# CL 18:1_18:2_18:1_20:3

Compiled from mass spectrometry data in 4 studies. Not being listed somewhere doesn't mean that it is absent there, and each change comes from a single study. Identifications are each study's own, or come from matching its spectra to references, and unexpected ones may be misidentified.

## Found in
A549 cells (Homo sapiens) | 1 study
A549 cells (Homo sapiens with Rickettsia parkeri) | 1 study
adrenal gland (Mus musculus) | 1 study
brown adipose tissue (Mus musculus) | 1 study
ear skin (Mus musculus) | 1 study
eye (Mus musculus) | 1 study
kidney (Mus musculus) | 1 study
skeletal muscle (Mus musculus) | 1 study
small intestine (Mus musculus) | 1 study
lung airways (Mus musculus) | 1 study
heart (Mus musculus) | 1 study